== MARCKS-knockout immortalized mouse macrophages: 6 h LPS vs unstimulated (1 to 191 of 767) ==

Immortalized mouse macrophages lacking MARCKS, a membrane-anchored protein kinase C substrate, were made by CRISPR-Cas9. Cells of this knockout clone were exposed to 100 ng/ml lipopolysaccharide (LPS) for 6 hours and compared with unstimulated knockout cells. LPS acts through Toll-like receptor 4 to switch on inflammatory and interferon programs.

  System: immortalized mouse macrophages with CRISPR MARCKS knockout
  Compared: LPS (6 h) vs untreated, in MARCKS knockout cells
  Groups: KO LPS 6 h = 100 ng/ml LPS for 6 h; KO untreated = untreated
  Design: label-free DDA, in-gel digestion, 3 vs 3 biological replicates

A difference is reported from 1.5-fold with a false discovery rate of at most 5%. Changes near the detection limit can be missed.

Of 4872 proteins compared, 364 were higher and 403 lower in “KO LPS 6 h” than in “KO untreated”.

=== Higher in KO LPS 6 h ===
  Ptgs2 (Prostaglandin G/H synthase 2)	460x, 3/3 agree
  Acod1 (Cis-aconitate decarboxylase)	69x, 3/3 agree
  Tsr2 (Pre-rRNA-processing protein TSR2 homolog)	50x, 3/3 agree
  Mycbp (c-Myc-binding protein)	43x, 3/3 agree
  Syf2 (Pre-mRNA-splicing factor SYF2)	37x, 3/3 agree
  Igf2bp3 (Insulin-like growth factor 2 mRNA-binding protein 3)	28x, 3/3 agree
  Fam241a (Uncharacterized protein FAM241A)	25x, 3/3 agree
  Mgme1 (Mitochondrial genome maintenance exonuclease 1)	24x, 3/3 agree
  Crat (Carnitine O-acetyltransferase)	20x, 3/3 agree
  Cd40 (Tumor necrosis factor receptor superfamily member 5)	18x, 3/3 agree
  Gle1 (mRNA export factor GLE1)	16x, 3/3 agree
  Plaur (Urokinase plasminogen activator surface receptor)	15x, 3/3 agree
  Clec12a (C-type lectin domain family 12 member A)	14x, 3/3 agree
  Saa3 (Serum amyloid A-3 protein)	11x, 3/3 agree
  Cd14 (Monocyte differentiation antigen CD14)	9.1x, 3/3 agree
  Ppp3r1 (Calcineurin subunit B type 1)	7.7x, 3/3 agree
  Fau (Ubiquitin-like FUBI-ribosomal protein eS30 fusion protein)	6.9x, 3/3 agree
  Etnk1 (Ethanolamine kinase 1)	6.7x, 3/3 agree
  Sdc4 (Syndecan-4)	6.4x, 3/3 agree
  Cks2 (Cyclin-dependent kinases regulatory subunit 2)	6.2x, 3/3 agree
  Smndc1 (Survival of motor neuron-related-splicing factor 30)	6.1x, 3/3 agree
  Yju2 (Splicing factor YJU2)	6.1x, 3/3 agree
  Haus1 (HAUS augmin-like complex subunit 1)	5.9x, 3/3 agree
  Cdk12 (Cyclin-dependent kinase 12)	5.9x, 3/3 agree
  Irgm1 (Immunity-related GTPase family M protein 1)	5.8x, 3/3 agree
  Hmgb3 (High mobility group protein B3)	5.7x, 3/3 agree
  Fiz1 (Flt3-interacting zinc finger protein 1)	5.6x, 3/3 agree
  Elf1 (ETS-related transcription factor Elf-1)	5.4x, 3/3 agree
  Zc3h13 (Zinc finger CCCH domain-containing protein 13)	5x, 3/3 agree
  Ca13 (Carbonic anhydrase 13)	4.9x, 3/3 agree
  Slc7a2 (Cationic amino acid transporter 2)	4.9x, 3/3 agree
  Akt1s1 (Proline-rich AKT1 substrate 1)	4.9x, 3/3 agree
  Csnk1e (Casein kinase I isoform epsilon)	4.7x, 3/3 agree
  Llph (Protein LLP homolog)	4.7x, 3/3 agree
  Znfx1 (NFX1-type zinc finger-containing protein 1)	4.7x, 3/3 agree
  Timm17a (Mitochondrial import inner membrane translocase subunit Tim17-A)	4.6x, 3/3 agree
  Mrfap1 (MORF4 family-associated protein 1)	4.6x, 3/3 agree
  Plscr1 (Phospholipid scramblase 1)	4.5x, 3/3 agree
  Tomm20 (Mitochondrial import receptor subunit TOM20 homolog)	4.5x, 3/3 agree
  Ptpn18 (Tyrosine-protein phosphatase non-receptor type 18)	4.5x, 3/3 agree
  Tssc4 (U5 small nuclear ribonucleoprotein TSSC4)	4.4x, 3/3 agree
  Eral1 (GTPase Era, mitochondrial)	4.4x, 3/3 agree
  Reep4 (Receptor expression-enhancing protein 4)	4.3x, 3/3 agree
  Med4 (Mediator of RNA polymerase II transcription subunit 4)	4.3x, 3/3 agree
  Parp10 (Protein mono-ADP-ribosyltransferase PARP10)	4.3x, 3/3 agree
  Ndufa3 (NADH dehydrogenase [ubiquinone] 1 alpha subcomplex subunit 3)	4.2x, 3/3 agree
  Klf16 (Krueppel-like factor 16)	4.2x, 3/3 agree
  Cdkn2aipnl (CDKN2AIP N-terminal-like protein)	4.2x, 3/3 agree
  Prelid3b (PRELI domain containing protein 3B)	4.1x, 3/3 agree
  B4galt5 (Beta-1,4-galactosyltransferase 5)	4.1x, 3/3 agree
  Q9D937 (Uncharacterized protein C11orf98 homolog)	4x, 3/3 agree
  Ppp1r14b (Protein phosphatase 1 regulatory subunit 14B)	4x, 3/3 agree
  Ikzf1 (DNA-binding protein Ikaros)	4x, 3/3 agree
  Ppp3cb (Serine/threonine-protein phosphatase 2B catalytic subunit beta isoform)	4x, 3/3 agree
  Prpf18 (Pre-mRNA-splicing factor 18)	4x, 3/3 agree
  Afg3l1 (Mitochondrial inner membrane m-AAA protease component AFG3L1)	3.9x, 3/3 agree
  Med22 (Mediator of RNA polymerase II transcription subunit 22)	3.9x, 3/3 agree
  Ctcf (Transcriptional repressor CTCF)	3.8x, 3/3 agree
  Rpl35 (Large ribosomal subunit protein uL29)	3.8x, 3/3 agree
  H2aj (Histone H2A.J)	3.7x, 3/3 agree
  Mtmr1 (Phosphatidylinositol-3-phosphate phosphatase MTMR1)	3.6x, 3/3 agree
  Ece1 (Endothelin-converting enzyme 1)	3.5x, 3/3 agree
  Helz2 (3'-5' exoribonuclease HELZ2)	3.5x, 3/3 agree
  Med11 (Mediator of RNA polymerase II transcription subunit 11)	3.5x, 3/3 agree
  Trafd1 (TRAF-type zinc finger domain-containing protein 1)	3.5x, 3/3 agree
  Dr1 (Protein Dr1)	3.5x, 3/3 agree
  Icam1 (Intercellular adhesion molecule 1)	3.5x, 3/3 agree
  Gpatch4 (G patch domain-containing protein 4)	3.5x, 3/3 agree
  Rpl27a (Large ribosomal subunit protein uL15)	3.4x, 3/3 agree
  Spc24 (Kinetochore protein Spc24)	3.3x, 3/3 agree
  Amd1 (S-adenosylmethionine decarboxylase proenzyme 1)	3.3x, 3/3 agree
  Ogfr (Opioid growth factor receptor)	3.3x, 3/3 agree
  Cadm1 (Cell adhesion molecule 1)	3.2x, 3/3 agree
  Ubqln4 (Ubiquilin-4)	3.2x, 3/3 agree
  Rplp2 (Large ribosomal subunit protein P2)	3.2x, 3/3 agree
  Il1a (Interleukin-1 alpha)	3.1x, 3/3 agree
  Rpl36a (Large ribosomal subunit protein eL42)	3.1x, 3/3 agree
  Kctd5 (BTB/POZ domain-containing protein KCTD5)	3.1x, 3/3 agree
  Dpy30 (Protein dpy-30 homolog)	3.1x, 3/3 agree
  Rprd1a (Regulation of nuclear pre-mRNA domain-containing protein 1A)	3.1x, 3/3 agree
  Tlr2 (Toll-like receptor 2)	3.1x, 3/3 agree
  Cmpk2 (UMP-CMP kinase 2, mitochondrial)	3.1x, 3/3 agree
  Stap1 (Signal-transducing adaptor protein 1)	3.1x, 3/3 agree
  Limd1 (LIM domain-containing protein 1)	3.1x, 3/3 agree
  Irak3 (Interleukin-1 receptor-associated kinase 3)	3x, 3/3 agree
  Ndufab1 (Acyl carrier protein, mitochondrial)	3x, 3/3 agree
  Q3TQI7 (Splicing factor C9orf78 homolog)	3x, 3/3 agree
  Aif1 (Allograft inflammatory factor 1)	3x, 3/3 agree
  Gins1 (DNA replication complex GINS protein PSF1)	3x, 3/3 agree

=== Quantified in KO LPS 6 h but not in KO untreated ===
  Cxcl10 (C-X-C motif chemokine 10)	3/3 replicates
  Il1b (Interleukin-1 beta)	3/3 replicates
  Ccl2 (C-C motif chemokine 2)	3/3 replicates
  Csrp1 (Cysteine and glycine-rich protein 1)	3/3 replicates
  Isg15 (Ubiquitin-like protein ISG15)	3/3 replicates
  Cebpd (CCAAT/enhancer-binding protein delta)	3/3 replicates
  Dhx58 (ATP-dependent RNA helicase DHX58)	3/3 replicates
  Nos2 (Nitric oxide synthase, inducible)	3/3 replicates
  Ifit3 (Interferon-induced protein with tetratricopeptide repeats 3)	3/3 replicates
  Rtp4 (Receptor-transporting protein 4)	3/3 replicates
  Avl9 (Late secretory pathway protein AVL9 homolog)	3/3 replicates
  Pdcl (Phosducin-like protein)	3/3 replicates
  Cks1b (Cyclin-dependent kinases regulatory subunit 1)	3/3 replicates

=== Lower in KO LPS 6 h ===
  Hps6 (BLOC-2 complex member HPS6)	13x, 2/2 agree
  Tango2 (Transport and Golgi organization 2 homolog)	11x, 3/3 agree
  Hspa4l (Heat shock 70 kDa protein 4L)	11x, 3/3 agree
  Slc50a1 (Sugar transporter SWEET1)	7.7x, 2/2 agree
  Engase (Cytosolic endo-beta-N-acetylglucosaminidase)	6.5x, 3/3 agree
  Fn1 (Fibronectin)	6x, 3/3 agree
  Nbea (Neurobeachin)	5.6x, 3/3 agree
  Ppp2r2d (Serine/threonine-protein phosphatase 2A 55 kDa regulatory subunit B delta isoform)	5.6x, 2/2 agree
  Kgd4 (Alpha-ketoglutarate dehydrogenase component 4)	5.3x, 3/3 agree
  Lmf2 (Lipase maturation factor 2)	5x, 3/3 agree
  Tasor (Protein TASOR)	5x, 2/2 agree
  Pgpep1 (Pyroglutamyl-peptidase 1)	4.9x, 3/3 agree
  Tbl1xr1 (F-box-like/WD repeat-containing protein TBL1XR1)	4.8x, 3/3 agree
  Naga (Alpha-N-acetylgalactosaminidase)	4.7x, 3/3 agree
  Tmem126b (Complex I assembly factor TMEM126B, mitochondrial)	4.7x, 3/3 agree
  Atp2a3 (Sarcoplasmic/endoplasmic reticulum calcium ATPase 3)	4.5x, 3/3 agree
  Arrdc1 (Arrestin domain-containing protein 1)	4.4x, 3/3 agree
  Baiap2 (BAR/IMD domain-containing adapter protein 2)	4.4x, 3/3 agree
  F13a1 (Coagulation factor XIII A chain)	4.3x, 3/3 agree
  Vsir (V-type immunoglobulin domain-containing suppressor of T-cell activation)	4.3x, 3/3 agree
  Tgfbi (Transforming growth factor-beta-induced protein ig-h3)	4.2x, 3/3 agree
  Luc7l (Putative RNA-binding protein Luc7-like 1)	4x, 3/3 agree
  Arg1 (Arginase-1)	4x, 3/3 agree
  Ankrd28 (Serine/threonine-protein phosphatase 6 regulatory ankyrin repeat subunit A)	4x, 3/3 agree
  Ptgr2 (Prostaglandin reductase 2)	4x, 3/3 agree
  Rraga (Ras-related GTP-binding protein A)	4x, 3/3 agree
  Pde6d (Retinal rod rhodopsin-sensitive cGMP 3',5'-cyclic phosphodiesterase subunit delta)	3.9x, 3/3 agree
  Tcf25 (Ribosome quality control complex subunit TCF25)	3.8x, 3/3 agree
  Tp53bp1 (TP53-binding protein 1)	3.8x, 3/3 agree
  Csf1r (Macrophage colony-stimulating factor 1 receptor)	3.7x, 3/3 agree
  Tap2 (Antigen peptide transporter 2)	3.7x, 3/3 agree
  Terf2ip (Telomeric repeat-binding factor 2-interacting protein 1)	3.6x, 3/3 agree
  Mrpl48 (Large ribosomal subunit protein mL48)	3.6x, 3/3 agree
  Mical1 ([F-actin]-monooxygenase MICAL1)	3.6x, 3/3 agree
  Ndrg1 (Protein NDRG1)	3.6x, 3/3 agree
  Fgd3 (FYVE, RhoGEF and PH domain-containing protein 3)	3.6x, 3/3 agree
  Ldlrap1 (Low density lipoprotein receptor adapter protein 1)	3.5x, 2/2 agree
  Septin10 (Septin-10)	3.5x, 3/3 agree
  Slc25a20 (Mitochondrial carnitine/acylcarnitine carrier protein)	3.4x, 3/3 agree
  Ralgapb (Ral GTPase-activating protein subunit beta)	3.4x, 3/3 agree
  Tmem177 (Transmembrane protein 177)	3.4x, 3/3 agree
  Q8R092 (Protein C1orf43 homolog)	3.4x, 3/3 agree
  Daglb (Diacylglycerol lipase-beta)	3.3x, 3/3 agree
  Epn1 (Epsin-1)	3.3x, 3/3 agree
  S100a1 (Protein S100-A1)	3.3x, 3/3 agree
  Cul2 (Cullin-2)	3.2x, 3/3 agree
  Apobr (Apolipoprotein B receptor)	3.2x, 3/3 agree
  Mtmr6 (Phosphatidylinositol-3,5-bisphosphate 3-phosphatase MTMR6)	3.2x, 3/3 agree
  Rgs14 (Regulator of G-protein signaling 14)	3.2x, 3/3 agree
  Rabl3 (Rab-like protein 3)	3.2x, 3/3 agree
  Nab1 (NGFI-A-binding protein 1)	3.2x, 3/3 agree
  Pno1 (RNA-binding protein PNO1)	3.1x, 3/3 agree
  Jup (Junction plakoglobin)	3.1x, 3/3 agree
  Pcyox1l (Prenylcysteine oxidase 1-like)	3.1x, 3/3 agree
  Map2k1 (Dual specificity mitogen-activated protein kinase kinase 1)	3.1x, 3/3 agree
  Gnpda1 (Glucosamine-6-phosphate deaminase 1)	3.1x, 3/3 agree
  Armh3 (Armadillo-like helical domain-containing protein 3)	3.1x, 3/3 agree
  Guf1 (Translation factor Guf1, mitochondrial)	3.1x, 2/2 agree
  Ap5z1 (AP-5 complex subunit zeta-1)	3.1x, 3/3 agree
  Thoc5 (THO complex subunit 5 homolog)	3x, 3/3 agree
  Fancg (Fanconi anemia group G protein homolog)	3x, 3/3 agree
  Cbr2 (Carbonyl reductase [NADPH] 2)	3x, 3/3 agree
  Timm17b (Mitochondrial import inner membrane translocase subunit Tim17-B)	2.9x, 3/3 agree
  Arfgap3 (ADP-ribosylation factor GTPase-activating protein 3)	2.9x, 3/3 agree
  Rab3il1 (Guanine nucleotide exchange factor for Rab-3A)	2.9x, 3/3 agree
  Rps19bp1 (Active regulator of SIRT1)	2.9x, 3/3 agree
  Slc37a2 (Glucose-6-phosphate exchanger SLC37A2)	2.9x, 3/3 agree
  Hsd17b8 ((3R)-3-hydroxyacyl-CoA dehydrogenase)	2.9x, 3/3 agree
  Deptor (DEP domain-containing mTOR-interacting protein)	2.9x, 3/3 agree
  Lyz2 (Lysozyme C-2)	2.9x, 3/3 agree
  Toe1 (Target of EGR1 protein 1)	2.9x, 3/3 agree
  Polr3b (DNA-directed RNA polymerase III subunit RPC2)	2.9x, 3/3 agree
  Gpam (Glycerol-3-phosphate acyltransferase 1, mitochondrial)	2.9x, 3/3 agree
  Txnrd2 (Thioredoxin reductase 2, mitochondrial)	2.9x, 3/3 agree
  Naf1 (H/ACA ribonucleoprotein complex non-core subunit NAF1)	2.8x, 3/3 agree
  Colec12 (Collectin-12)	2.8x, 3/3 agree
  Txndc5 (Thioredoxin domain-containing protein 5)	2.8x, 3/3 agree
  Ncoa3 (Nuclear receptor coactivator 3)	2.8x, 3/3 agree
  Raf1 (RAF proto-oncogene serine/threonine-protein kinase)	2.7x, 3/3 agree
  Serpinb8 (Serpin B8)	2.7x, 3/3 agree
  Paox (Peroxisomal N(1)-acetyl-spermine/spermidine oxidase)	2.7x, 3/3 agree
  Gbe1 (1,4-alpha-glucan-branching enzyme)	2.7x, 3/3 agree
  Ccny (Cyclin-Y)	2.7x, 3/3 agree
  Gsn (Gelsolin)	2.7x, 3/3 agree
  Pfkm (ATP-dependent 6-phosphofructokinase, muscle type)	2.7x, 3/3 agree
  Mkln1 (Muskelin)	2.6x, 3/3 agree
  Rab11fip5 (Rab11 family-interacting protein 5)	2.6x, 3/3 agree
  Knl1 (Outer kinetochore KNL1 complex subunit KNL1)	2.6x, 3/3 agree
  Pes1 (Pescadillo homolog)	2.6x, 3/3 agree

Ptgs2, Acod1, IL-1β, Ccl2, Cxcl10, inducible nitric oxide synthase (Nos2), ISG15 and Ifit3 mark a full inflammatory and interferon response, and CD40 also rises. The three replicates per condition are separate cultures of one immortalized knockout clone, not cells from independent animals.